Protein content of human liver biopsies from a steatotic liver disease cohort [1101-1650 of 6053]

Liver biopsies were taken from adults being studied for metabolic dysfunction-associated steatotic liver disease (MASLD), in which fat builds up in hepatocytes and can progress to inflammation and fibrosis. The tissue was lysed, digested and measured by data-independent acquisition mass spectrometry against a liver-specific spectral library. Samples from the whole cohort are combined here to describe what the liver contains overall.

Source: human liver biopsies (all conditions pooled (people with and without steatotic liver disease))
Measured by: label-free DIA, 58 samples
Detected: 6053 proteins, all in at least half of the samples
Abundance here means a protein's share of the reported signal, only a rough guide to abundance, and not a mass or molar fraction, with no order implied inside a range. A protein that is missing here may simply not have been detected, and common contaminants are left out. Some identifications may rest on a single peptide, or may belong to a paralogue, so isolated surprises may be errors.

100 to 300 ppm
ATP-binding cassette sub-family C member 6 (ABCC6)
Low molecular weight phosphotyrosine protein phosphatase (ACP1)
Lysosomal acid phosphatase (ACP2)
Acyl-CoA synthetase short-chain family member 3, mitochondrial (ACSS3)
Kynurenine formamidase (AFMID)
1-acyl-sn-glycerol-3-phosphate acyltransferase beta (AGPAT2)
Aminoacyl tRNA synthase complex-interacting multifunctional protein 1 (AIMP1)
Fructose-bisphosphate aldolase A (ALDOA)
Alpha-methylacyl-CoA racemase (AMACR)
Acidic leucine-rich nuclear phosphoprotein 32 family member B (ANP32B)
Annexin A1 (ANXA1)
AP-2 complex subunit mu (AP2M1)
Sarcoplasmic/endoplasmic reticulum calcium ATPase 3 (ATP2A3)
ATP synthase F(0) complex subunit k, mitochondrial (ATP5MK)
Serine hydrolase BPHL (BPHL)
Complement C1s subcomponent (C1S)
Calcium-regulated heat-stable protein 1 (CARHSP1)
Scavenger receptor cysteine-rich type 1 protein M130 (CD163)
Choline/ethanolaminephosphotransferase 1 (CEPT1)
MICOS complex subunit MIC19 (CHCHD3)
Cytoskeleton-associated protein 4 (CKAP4)
N-acylneuraminate cytidylyltransferase (CMAS)
Coronin-1C (CORO1C)
Copine-3 (CPNE3)
Beta/gamma crystallin domain-containing protein 1 (CRYBG1)
Catenin delta-1 (CTNND1)
Src substrate cortactin (CTTN)
ATP-dependent RNA helicase DDX1 (DDX1)
7-dehydrocholesterol reductase (DHCR7)
Dihydrolipoyllysine-residue acetyltransferase component of pyruvate dehydrogenase complex, mitochondrial (DLAT)
Dynamin-2 (DNM2)
Deoxynucleotidyltransferase terminal-interacting protein 2 (DNTTIP2)
Dipeptidyl peptidase 3 (DPP3)
Dual specificity protein phosphatase 3 (DUSP3)
Dual specificity tyrosine-phosphorylation-regulated kinase 1A (DYRK1A)
EH domain-containing protein 3 (EHD3)
Eukaryotic translation initiation factor 2 subunit 3 (EIF2S3)
Eukaryotic translation initiation factor 3 subunit B (EIF3B)
Protein NOXP20 (FAM114A1)
Fermitin family homolog 2 (FERMT2)
Filamin-C (FLNC)
Far upstream element-binding protein 1 (FUBP1)
FYVE and coiled-coil domain-containing protein 1 (FYCO1)
Glycine cleavage system H protein, mitochondrial (GCSH)
Glutathione hydrolase 1 proenzyme (GGT1)
GMP reductase 2 (GMPR2)
Glucosamine 6-phosphate N-acetyltransferase (GNPNAT1)
G-rich sequence factor 1 (GRSF1)
Glutathione reductase, mitochondrial (GSR)
HLA class I histocompatibility antigen, A alpha chain (HLA-A)
Heterogeneous nuclear ribonucleoproteins C1/C2 (HNRNPC)
Heterogeneous nuclear ribonucleoprotein D-like (HNRNPDL)
Heterogeneous nuclear ribonucleoprotein F (HNRNPF)
Heterogeneous nuclear ribonucleoprotein L (HNRNPL)
Putative heat shock protein HSP 90-beta-3 (HSP90AB3P)
Interleukin enhancer-binding factor 3 (ILF3)
Insulin receptor substrate 1 (IRS1)
Inter-alpha-trypsin inhibitor heavy chain H2 (ITIH2)
Histone-lysine N-methyltransferase 2D (KMT2D)
Laminin subunit alpha-4 (LAMA4)
Lipoyl synthase, mitochondrial (LIAS)
S-adenosylmethionine synthase isoform type-2 (MAT2A)
Mannose-P-dolichol utilization defect 1 protein (MPDU1)
rRNA methyltransferase 1, mitochondrial (MRM1)
Myosin regulatory light chain 12B (MYL12B/MYL12A)
Unconventional myosin-Va (MYO5A)
Nuclear autoantigenic sperm protein (NASP)
NADH dehydrogenase [ubiquinone] 1 alpha subcomplex subunit 10, mitochondrial (NDUFA10)
Ninein (NIN)
Kinetochore-associated protein NSL1 homolog (NSL1)
Nuclear ubiquitous casein and cyclin-dependent kinase substrate 1 (NUCKS1)
ADP-sugar pyrophosphatase (NUDT5)
Mimecan (OGN)
5-oxoprolinase (OPLAH)
Bifunctional 3'-phosphoadenosine 5'-phosphosulfate synthase 2 (PAPSS2)
Phosducin-like protein 3 (PDCL3)
Pyruvate dehydrogenase E1 component subunit beta, mitochondrial (PDHB)
PDZ and LIM domain protein 2 (PDLIM2)
Peroxisome assembly protein 12 (PEX12)
ATP-dependent 6-phosphofructokinase, muscle type (PFKM)
Pleckstrin homology domain-containing family G member 3 (PLEKHG3)
Plastin-3 (PLS3)
Phosphomannomutase 2 (PMM2)
Mitochondrial-processing peptidase subunit beta (PMPCB)
Phosphomevalonate kinase (PMVK)
Serum paraoxonase/arylesterase 2 (PON2)
Inorganic pyrophosphatase (PPA1)
Phosphopantothenate--cysteine ligase (PPCS)
Serine/threonine-protein phosphatase PP1-alpha catalytic subunit (PPP1CA)
Bone marrow proteoglycan (PRG2)
5'-AMP-activated protein kinase subunit gamma-1 (PRKAG1)
cAMP-dependent protein kinase type II-alpha regulatory subunit (PRKAR2A)
DNA-dependent protein kinase catalytic subunit (PRKDC)
Proteasome subunit beta type-1 (PSMB1)
26S proteasome regulatory subunit 6B (PSMC4)
Glutamine--tRNA ligase (QARS1)
Ras-related protein Rab-18 (RAB18)
Ras-related protein Rab-5A (RAB5A)
Serine hydrolase RBBP9 (RBBP9)
Retinol dehydrogenase 11 (RDH11)
Ribosomal protein eL42-like (RPL36AL)
Rhotekin (RTKN)
Lysosome membrane protein 2 (SCARB2)
Serine dehydratase-like (SDSL)
Sodium-coupled neutral amino acid transporter 3 (SLC38A3)
Band 3 anion transport protein (SLC4A1)
Solute carrier organic anion transporter family member 1B1 (SLCO1B1)
U1 small nuclear ribonucleoprotein C (SNRPC)
Putative small nuclear ribonucleoprotein G-like protein 15 (SNRPGP15/SNRPG)
Signal peptidase complex subunit 3 (SPCS3)
Sulfide:quinone oxidoreductase, mitochondrial (SQOR)
Serine/arginine-rich splicing factor 1 (SRSF1)
Succinate--CoA ligase [ADP-forming] subunit beta, mitochondrial (SUCLA2)
Transport and Golgi organization protein 2 homolog (TANGO2)
Protein THEM6 (THEM6)
Threonine synthase-like 1 (THNSL1)
Toll-interacting protein (TOLLIP)
Thiopurine S-methyltransferase (TPMT)
Tripeptidyl-peptidase 2 (TPP2)
tRNA (guanine(10)-N(2))-methyltransferase TRMT11 (TRMT11)
Tubulin beta-6 chain (TUBB6)
Ubiquitin-conjugating enzyme E2 variant 1 (UBE2V1)
E3 UFM1-protein ligase 1 (UFL1)
UDP-glucose:glycoprotein glucosyltransferase 1 (UGGT1)
UDP-glucuronosyltransferase 1A6 (UGT1A6)
Vesicle-associated membrane protein-associated protein B/C (VAPB)
WASH complex subunit 2C (WASHC2C)
Zinc finger CCCH domain-containing protein 7A (ZC3H7A)

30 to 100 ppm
APOBEC1 complementation factor (A1CF)
ATP-binding cassette sub-family D member 3 (ABCD3)
Complex I assembly factor ACAD9, mitochondrial (ACAD9)
ATP-citrate synthase (ACLY)
Alpha-actinin-2 (ACTN2)
Actin-related protein 3B (ACTR3B)
Acylphosphatase-2 (ACYP2)
Acireductone dioxygenase (ADI1)
Proteasomal ubiquitin receptor ADRM1 (ADRM1)
Aryl hydrocarbon receptor (AHR)
Alpha-2-HS-glycoprotein (AHSG)
Androgen-induced gene 1 protein (AIG1)
Aldo-keto reductase family 1 member B1 (AKR1B1)
Dolichyl-phosphate beta-glucosyltransferase (ALG5)
THO complex subunit 4 (ALYREF)
AMP deaminase 2 (AMPD2)
AP-1 complex subunit beta-1 (AP1B1)
AP-1 complex subunit mu-1 (AP1M1)
AP-2 complex subunit alpha-1 (AP2A1)
AP-2 complex subunit alpha-2 (AP2A2)
Apoptosis inhibitor 5 (API5)
Apolipoprotein A-II (APOA2)
Apolipoprotein A-IV (APOA4)
Apolipoprotein C-III (APOC3)
Apolipoprotein L2 (APOL2)
MICOS complex subunit MIC27 (APOOL)
ADP-ribosylation factor 6 (ARF6)
Rho GTPase-activating protein 26 (ARHGAP26)
ADP-ribosylation factor-like protein 8A (ARL8A)
Actin-related protein 2/3 complex subunit 1A (ARPC1A)
Actin-related protein 2/3 complex subunit 1B (ARPC1B)
Actin-related protein 2/3 complex subunit 3 (ARPC3)
Actin-related protein 2/3 complex subunit 5-like protein (ARPC5L)
Arylsulfatase D (ARSD)
Arylsulfatase L (ARSL)
Probable bifunctional dTTP/UTP pyrophosphatase/methyltransferase protein (ASMTL)
60 kDa lysophospholipase (ASPG)
ATPase family AAA domain-containing protein 3A (ATAD3A)
Serine-protein kinase ATM (ATM)
Sarcoplasmic/endoplasmic reticulum calcium ATPase 1 (ATP2A1)
ATP synthase F(1) complex subunit epsilon, mitochondrial (ATP5F1E)
V-type proton ATPase catalytic subunit A (ATP6V1A)
V-type proton ATPase subunit B, brain isoform (ATP6V1B2)
Beta-2-microglobulin (B2M)
B-cell receptor-associated protein 31 (BCAP31)
2-oxoisovalerate dehydrogenase subunit alpha, mitochondrial (BCKDHA)
Branched-chain alpha-ketoacid dehydrogenase kinase (BCKDK)
Carotenoid-cleaving dioxygenase, mitochondrial (BCO2)
Transcription factor TFIIIB component B'' homolog (BDP1)
Biogenesis of lysosome-related organelles complex 1 subunit 5 (BLOC1S5)
eIF5-mimic protein 2 (BZW1)
Complement C1q subcomponent subunit B (C1QB)
Uncharacterized protein C2orf72 (C2orf72)
Complement C5 (C5)
Complement component C9 (C9)
Carbonic anhydrase 14 (CA14)
Calumenin (CALU)
F-actin-capping protein subunit alpha-1 (CAPZA1)
F-actin-capping protein subunit alpha-2 (CAPZA2)
Caspase recruitment domain-containing protein 9 (CARD9)
Caveolae-associated protein 2 (CAVIN2)
Monocyte differentiation antigen CD14 (CD14)
Leukocyte surface antigen CD47 (CD47)
Cadherin-1 (CDH1)
Ceramide synthase 2 (CERS2)
Complement factor I (CFI)
CDGSH iron-sulfur domain-containing protein 1 (CISD1)
CDGSH iron-sulfur domain-containing protein 2 (CISD2)
Chloride intracellular channel protein 4 (CLIC4)
Clathrin light chain A (CLTA)
Calponin-2 (CNN2)
Calponin-3 (CNN3)
2',3'-cyclic-nucleotide 3'-phosphodiesterase (CNP)
Bifunctional coenzyme A synthase (COASY)
Collagen alpha-1(II) chain (COL2A1)
Collagen alpha-2(IV) chain (COL4A2)
Catechol O-methyltransferase (COMT)
Coatomer subunit beta (COPB1)
Coatomer subunit zeta-1 (COPZ1)
2-methoxy-6-polyprenyl-1,4-benzoquinol methylase, mitochondrial (COQ5)
Cytochrome c oxidase subunit 5B, mitochondrial (COX5B)
Cytochrome c oxidase subunit 6C (COX6C)
Ceruloplasmin (CP)
Carboxypeptidase Q (CPQ)
Probable serine carboxypeptidase CPVL (CPVL)
Cysteine-rich protein 2 (CRIP2)
Ketimine reductase mu-crystallin (CRYM)
Exportin-2 (CSE1L)
Catenin alpha-1 (CTNNA1)
Alpha-catulin (CTNNAL1)
Cathepsin G (CTSG)
Pro-cathepsin H (CTSH)
Procathepsin L (CTSL)
Cathepsin S (CTSS)
Protein CutA (CUTA)
Cytochrome b5 type B (CYB5B)
Cytochrome c1, heme protein, mitochondrial (CYC1)
Cytochrome P450 2B6 (CYP2B6)
Cytochrome P450 4F8 (CYP4F8)
Lanosterol 14-alpha demethylase (CYP51A1)
Drebrin-like protein (DBNL)
Dynactin subunit 2 (DCTN2)
Protein DDI1 homolog 2 (DDI2)
Spliceosome RNA helicase DDX39B (DDX39B)
Probable ATP-dependent RNA helicase DDX6 (DDX6)
Diablo IAP-binding mitochondrial protein (DIABLO)
DnaJ homolog subfamily A member 1 (DNAJA1)
DnaJ homolog subfamily A member 2 (DNAJA2)
DnaJ homolog subfamily B member 1 (DNAJB1)
Aspartyl aminopeptidase (DNPEP)
Dipeptidyl peptidase 4 (DPP4)
Dipeptidyl peptidase 2 (DPP7)
Destrin (DSTN)
Cytoplasmic dynein 1 heavy chain 1 (DYNC1H1)
Dynein light chain 1, cytoplasmic (DYNLL1)
Dynein light chain 2, cytoplasmic (DYNLL2)
Enoyl-CoA hydratase domain-containing protein 3, mitochondrial (ECHDC3)
Endothelial differentiation-related factor 1 (EDF1)
EF-hand domain-containing protein D2 (EFHD2)
EH domain-containing protein 2 (EHD2)
Etoposide-induced protein 2.4 homolog (EI24)
Eukaryotic translation initiation factor 3 subunit A (EIF3A)
Eukaryotic translation initiation factor 3 subunit F (EIF3F)
Eukaryotic translation initiation factor 3 subunit G (EIF3G)
Eukaryotic translation initiation factor 3 subunit J (EIF3J)
Eukaryotic initiation factor 4A-II (EIF4A2)
Eukaryotic translation initiation factor 4B (EIF4B)
Eukaryotic translation initiation factor 4E (EIF4E)
Eukaryotic translation initiation factor 6 (EIF6)
Emerin (EMD)
Endoplasmic reticulum aminopeptidase 1 (ERAP1)
Ergosterol biosynthetic protein 28 homolog (ERG28)
ERO1-like protein alpha (ERO1A)
Extended synaptotagmin-1 (ESYT1)
Eukaryotic peptide chain release factor subunit 1 (ETF1)
Protein eva-1 homolog A (EVA1A)
Junctional adhesion molecule A (F11R)
Prothrombin (F2)
Fatty acid-binding protein, heart (FABP3)
Constitutive coactivator of PPAR-gamma-like protein 1 (FAM120A)
Ubiquitin-like FUBI-ribosomal protein eS30 fusion protein (FAU)
rRNA 2'-O-methyltransferase fibrillarin (FBL)
Fibulin-1 (FBLN1)
Ferrochelatase, mitochondrial (FECH)
Mitochondrial fission 1 protein (FIS1)
Formin-like protein 3 (FMNL3)
Fructosamine-3-kinase (FN3K)
Ras GTPase-activating protein-binding protein 1 (G3BP1)
Trifunctional purine biosynthetic protein adenosine-3 (GART)
Guanylate-binding protein 1 (GBP1)
GTP cyclohydrolase 1 feedback regulatory protein (GCHFR)
Elongation factor G, mitochondrial (GFM1)
Glutamine--fructose-6-phosphate aminotransferase [isomerizing] 1 (GFPT1)
Gamma-glutamylcyclotransferase (GGCT)
Vitamin K-dependent gamma-carboxylase (GGCX)
Gamma-glutamyl hydrolase (GGH)
Gap junction beta-1 protein (GJB1)
Glycerol kinase (GK)
Beta-galactosidase (GLB1)
Guanine nucleotide-binding protein subunit alpha-11 (GNA11)
Guanine nucleotide-binding protein G(i) subunit alpha-3 (GNAI3)
Guanine nucleotide-binding protein G(s) subunit alpha isoforms short (GNAS)
Bifunctional UDP-N-acetylglucosamine 2-epimerase/N-acetylmannosamine kinase (GNE)
Protein GOLM2 (GOLM2)
Gephyrin (GPHN)
Gasdermin-D (GSDMD)
Gelsolin (GSN)
Glutathione S-transferase theta-1 (GSTT1)
Glutathione S-transferase theta-2B (GSTT2B)
General transcription factor IIE subunit 1 (GTF2E1)
Histone H1.10 (H1-10)
Histone H2A.Z (H2AZ1/H2AZ2)
GDH/6PGL endoplasmic bifunctional protein (H6PD)
Very-long-chain (3R)-3-hydroxyacyl-CoA dehydratase 3 (HACD3)
2-Hydroxyacid oxidase 2 (HAO2)
Histidine--tRNA ligase, cytoplasmic (HARS1)
Polyamine deacetylase HDAC10 (HDAC10)
Protein deacetylase HDAC6 (HDAC6)
Haloacid dehalogenase-like hydrolase domain-containing 5 (HDHD5)
Probable E3 ubiquitin-protein ligase HERC1 (HERC1)
Adenosine 5'-monophosphoramidase HINT1 (HINT1)
HLA class I histocompatibility antigen, B alpha chain (HLA-B)
Putative HLA class I histocompatibility antigen, alpha chain H (HLA-H)
High mobility group protein B3 (HMGB3)
Non-histone chromosomal protein HMG-17 (HMGN2)
Heterogeneous nuclear ribonucleoprotein A1 (HNRNPA1)
Heterogeneous nuclear ribonucleoprotein H2 (HNRNPH2)
Heterogeneous nuclear ribonucleoprotein H3 (HNRNPH3)
Heterogeneous nuclear ribonucleoprotein U-like protein 2 (HNRNPUL2)
Hypoxanthine-guanine phosphoribosyltransferase (HPRT1)
Heat shock 70 kDa protein 4 (HSPA4)
Isopentenyl-diphosphate Delta-isomerase 1 (IDI1)
Immunoglobulin heavy variable 1-18 (IGHV1-18)
Immunoglobulin heavy variable 1-69D (IGHV1-69D/IGHV1-69)
Immunoglobulin kappa variable 4-1 (IGKV4-1)
Immunoglobulin lambda-like polypeptide 5 (IGLL5)
Scaffold protein ILK (ILK)
2-hydroxyacyl-CoA lyase 2 (ILVBL)
Inosine-5'-monophosphate dehydrogenase 2 (IMPDH2)
Ras GTPase-activating-like protein IQGAP1 (IQGAP1)
Isochorismatase domain-containing protein 2 (ISOC2)
Histone acetyltransferase KAT8 (KAT8)
BTB/POZ domain-containing protein KCTD21 (KCTD21)
GTPase KRas (KRAS)
Kinectin (KTN1)
L-2-hydroxyglutarate dehydrogenase, mitochondrial (L2HGDH)
Endoribonuclease LACTB2 (LACTB2)
Laminin subunit beta-2 (LAMB2)
Glutathione S-transferase LANCL1 (LANCL1)
L-lactate dehydrogenase B chain (LDHB)
Lengsin (LGSN)
Lysosomal acid lipase/cholesteryl ester hydrolase (LIPA)
LIM domain only protein 7 (LMO7)
Apolipoprotein(a) (LPA)
Lysophosphatidylcholine acyltransferase 2 (LPCAT2)
Leucine-rich alpha-2-glycoprotein (LRG1)
Ligand-dependent nuclear receptor-interacting factor 1 (LRIF1)
Prolow-density lipoprotein receptor-related protein 1 (LRP1)
U6 snRNA-associated Sm-like protein LSm3 (LSM3)
Leukotriene A-4 hydrolase (LTA4H)
Lactotransferrin (LTF)
Microtubule-actin cross-linking factor 1, isoforms 1/2/3/4/5 (MACF1)
Dolichyl-diphosphooligosaccharide--protein glycosyltransferase subunit MAGT1 (MAGT1)
Protein MAL2 (MAL2)
Methylmalonyl-CoA epimerase, mitochondrial (MCEE)
NADP-dependent malic enzyme (ME1)
Malonyl-CoA decarboxylase, mitochondrial (MLYCD)
Methylmalonic aciduria type A protein, mitochondrial (MMAA)
Vacuolar fusion protein MON1 homolog A (MON1A)
Mitochondrial pyruvate carrier 2 (MPC2)
Myeloperoxidase (MPO)
Macrophage mannose receptor 1 (MRC1)
Cytochrome b (MT-CYB)
Myotrophin (MTPN)
Multivesicular body subunit 12B (MVB12B)
Mevalonate kinase (MVK)
Major vault protein (MVP)
Myosin-14 (MYH14)
Myosin light chain kinase, smooth muscle (MYLK)
Myosin-IIIa (MYO3A)
Nascent polypeptide-associated complex subunit alpha, muscle-specific form (NACA)
N-acetyl-D-glucosamine kinase (NAGK)
Asparagine--tRNA ligase, cytoplasmic (NARS1)
N-acetyltransferase 8 (NAT8)
ATP-dependent (S)-NAD(P)H-hydrate dehydratase (NAXD)
NAD(P)H-hydrate epimerase (NAXE)
BOS complex subunit NCLN (NCLN)
NADH dehydrogenase [ubiquinone] 1 alpha subcomplex subunit 12 (NDUFA12)
NADH dehydrogenase [ubiquinone] 1 alpha subcomplex subunit 13 (NDUFA13)
NADH dehydrogenase [ubiquinone] 1 beta subcomplex subunit 4 (NDUFB4)
NADH dehydrogenase [ubiquinone] 1 subunit C2 (NDUFC2)
NADH dehydrogenase [ubiquinone] iron-sulfur protein 3, mitochondrial (NDUFS3)
NADH dehydrogenase [ubiquinone] flavoprotein 2, mitochondrial (NDUFV2)
Protein NipSnap homolog 3A (NIPSNAP3A)
Nucleolar complex protein 4 homolog (NOC4L)
Polynucleotide 5'-hydroxyl-kinase NOL9 (NOL9)
BOS complex subunit NOMO2 (NOMO2)
Puromycin-sensitive aminopeptidase (NPEPPS)
NSFL1 cofactor p47 (NSFL1C)
Nucleobindin-1 (NUCB1)
Nuclear migration protein nudC (NUDC)
Neurexophilin-4 (NXPH4)
2-oxoglutarate dehydrogenase-like, mitochondrial (OGDHL)
Obg-like ATPase 1 (OLA1)
Alpha-1-acid glycoprotein 2 (ORM2)
Oxysterol-binding protein 1 (OSBP)
Oxidoreductase NAD-binding domain-containing protein 1 (OXNAD1)
Serine/threonine-protein kinase OSR1 (OXSR1)
Polyadenylate-binding protein 4 (PABPC4)
Polyadenylate-binding protein 2 (PABPN1)
Platelet-activating factor acetylhydrolase IB subunit alpha2 (PAFAH1B2)
Serine/threonine-protein kinase PAK 2 (PAK2)
28 kDa heat- and acid-stable phosphoprotein (PDAP1)
Pyridoxal kinase (PDXK)
Chronophin (PDXP)
ATP-dependent 6-phosphofructokinase, liver type (PFKL)
Serine/threonine-protein phosphatase PGAM5, mitochondrial (PGAM5)
Phosphopentomutase (PGM2)
Phosphoacetylglucosamine mutase (PGM3)
PHD finger protein 12 (PHF12)
Phosphorylase b kinase regulatory subunit alpha, liver isoform (PHKA2)
Phosphorylase b kinase gamma catalytic chain, liver/testis isoform (PHKG2)
Phytanoyl-CoA dioxygenase domain-containing protein 1 (PHYHD1)
5-phosphohydroxy-L-lysine phospho-lyase (PHYKPL)
Plakophilin-2 (PKP2)
5'-3' exonuclease PLD3 (PLD3)
Perilipin-1 (PLIN1)
Perilipin-4 (PLIN4)
Peptidyl-prolyl cis-trans isomerase E (PPIE)
Peptidyl-prolyl cis-trans isomerase F, mitochondrial (PPIF)
Periplakin (PPL)
Protein phosphatase 1A (PPM1A)
Protein phosphatase 1 regulatory subunit 7 (PPP1R7)
Prolargin (PRELP)
Ribose-phosphate pyrophosphokinase 2 (PRPS2)
Phosphoribosyl pyrophosphate synthase-associated protein 1 (PRPSAP1)
Protein PRRC1 (PRRC1)
Proteasome subunit beta type-3 (PSMB3)
Proteasome subunit beta type-5 (PSMB5)
Proteasome subunit beta type-9 (PSMB9)
26S proteasome regulatory subunit 6A (PSMC3)
26S proteasome regulatory subunit 8 (PSMC5)
26S proteasome regulatory subunit 10B (PSMC6)
26S proteasome non-ATPase regulatory subunit 1 (PSMD1)
26S proteasome non-ATPase regulatory subunit 11 (PSMD11)
26S proteasome non-ATPase regulatory subunit 12 (PSMD12)
26S proteasome non-ATPase regulatory subunit 13 (PSMD13)
26S proteasome non-ATPase regulatory subunit 3 (PSMD3)
26S proteasome non-ATPase regulatory subunit 6 (PSMD6)
26S proteasome non-ATPase regulatory subunit 7 (PSMD7)
26S proteasome non-ATPase regulatory subunit 8 (PSMD8)
26S proteasome non-ATPase regulatory subunit 9 (PSMD9)
Polypyrimidine tract-binding protein 2 (PTBP2)
Serine/threonine-protein phosphatase 2A activator (PTPA)
Transcriptional activator protein Pur-alpha (PURA)
Ras-related protein Rab-1A (RAB1A)
Ras-related protein Rab-43 (RAB43)
Ras-related protein Rab-4A (RAB4A)
Ras-related protein Rab-6A (RAB6A)
Ras-related protein Rab-8A (RAB8A)
Ras-related C3 botulinum toxin substrate 2 (RAC2)
RNA-binding protein Raly (RALY)
RNA-binding protein 14 (RBM14)
Retinol-binding protein 1 (RBP1)
Receptor expression-enhancing protein 5 (REEP5)
Transforming protein RhoA (RHOA)
Large ribosomal subunit protein eL20 (RPL18A)
Large ribosomal subunit protein eL43 (RPL37A)
Small ribosomal subunit protein eS24 (RPS24)
Ribosomal protein eS27-like (RPS27L)
Small ribosomal subunit protein uS7 (RPS5)
Ras suppressor protein 1 (RSU1)
Reticulon-3 (RTN3)
Protein S100-A8 (S100A8)
Protein S100-A9 (S100A9)
Scaffold attachment factor B1 (SAFB)
Deoxynucleoside triphosphate triphosphohydrolase SAMHD1 (SAMHD1)
Sorting and assembly machinery component 50 homolog (SAMM50)
Small COPII coat GTPase SAR1B (SAR1B)
SAP domain-containing ribonucleoprotein (SARNP)
Selenocysteine lyase (SCLY)
Signal peptidase complex catalytic subunit SEC11A (SEC11A)
Vesicle-trafficking protein SEC22b (SEC22B)
Protein transport protein Sec24A (SEC24A)
Protein transport protein Sec24C (SEC24C)
Septin-11 (SEPTIN11)
Septin-2 (SEPTIN2)
Serpin B6 (SERPINB6)
Heparin cofactor 2 (SERPIND1)
Serpin H1 (SERPINH1)
Protein SET (SET)
Splicing factor 3B subunit 3 (SF3B3)
SH3 domain-binding glutamic acid-rich-like protein 3 (SH3BGRL3)
Sedoheptulokinase (SHPK)
Sigma non-opioid intracellular receptor 1 (SIGMAR1)
NAD-dependent protein deacylase sirtuin-5, mitochondrial (SIRT5)
Solute carrier family 12 member 4 (SLC12A4)
Solute carrier family 22 member 1 (SLC22A1)
Mitochondrial coenzyme A transporter SLC25A42 (SLC25A42)
ADP/ATP translocase 3 (SLC25A6)
Metal cation symporter ZIP14 (SLC39A14)
Choline transporter-like protein 2 (SLC44A2)
b(0,+)-type amino acid transporter 1 (SLC7A9)
Solute carrier organic anion transporter family member 2B1 (SLCO2B1)
SRA stem-loop-interacting RNA-binding protein, mitochondrial (SLIRP)
U1 small nuclear ribonucleoprotein 70 kDa (SNRNP70)
Small nuclear ribonucleoprotein Sm D1 (SNRPD1)
Small nuclear ribonucleoprotein Sm D2 (SNRPD2)
Sorting nexin-5 (SNX5)
Spartin (SPART)
Signal peptidase complex subunit 1 (SPCS1)
3-oxo-5-alpha-steroid 4-dehydrogenase 2 (SRD5A2)
Signal recognition particle 19 kDa protein (SRP19)
Signal recognition particle 9 kDa protein (SRP9)
Signal recognition particle receptor subunit alpha (SRPRA)
Signal recognition particle receptor subunit beta (SRPRB)
Translocon-associated protein subunit alpha (SSR1)
Signal transducer and activator of transcription 1-alpha/beta (STAT1)
Starch-binding domain-containing protein 1 (STBD1)
Steryl-sulfatase (STS)
Dolichyl-diphosphooligosaccharide--protein glycosyltransferase subunit STT3B (STT3B)
Sulfotransferase 1A2 (SULT1A2)
Small ubiquitin-related modifier 1 (SUMO1)
Nesprin-1 (SYNE1)
Tapasin (TAPBP)
TAR DNA-binding protein 43 (TARDBP)
Threonine--tRNA ligase 1, cytoplasmic (TARS1)
F-box-like/WD repeat-containing protein TBL1XR1 (TBL1XR1)
Transcription factor A, mitochondrial (TFAM)
Thyroid hormone receptor-associated protein 3 (THRAP3)
Delta(14)-sterol reductase TM7SF2 (TM7SF2)
Calcium load-activated calcium channel (TMCO1)
Transmembrane emp24 domain-containing protein 4 (TMED4)
Transmembrane emp24 domain-containing protein 7 (TMED7)
Transmembrane emp24 domain-containing protein 9 (TMED9)
TATA element modulatory factor (TMF1)
Tropomodulin-3 (TMOD3)
182 kDa tankyrase-1-binding protein (TNKS1BP1)
Tensin-1 (TNS1)
Tenascin-X (TNXB)
Mitochondrial import receptor subunit TOM70 (TOMM70)
Tropomyosin alpha-3 chain (TPM3)
Transcription intermediary factor 1-beta (TRIM28)
Alpha-tocopherol transfer protein (TTPA)
Tubulin alpha chain-like 3 (TUBAL3)
UDP-N-acetylhexosamine pyrophosphorylase-like protein 1 (UAP1L1)
Ubiquitin-conjugating enzyme E2 D3 (UBE2D3/UBE2D2)
Ubiquitin carboxyl-terminal hydrolase isozyme L3 (UCHL3)
Uridine 5'-monophosphate synthase (UMPS)
Cytochrome b-c1 complex subunit 7 (UQCRB)
Uroporphyrinogen decarboxylase (UROD)
General vesicular transport factor p115 (USO1)
Valine--tRNA ligase (VARS1)
Vacuolar protein sorting-associated protein 26A (VPS26A)
Vacuolar protein sorting-associated protein 4B (VPS4B)
Vacuolar protein sorting-associated protein VTA1 homolog (VTA1)
Xylulose kinase (XYLB)
Tyrosine--tRNA ligase, cytoplasmic (YARS1)
Y-box-binding protein 1 (YBX1)
14-3-3 protein eta (YWHAH)
Zinc finger CCCH domain-containing protein 13 (ZC3H13)
Zyxin (ZYX)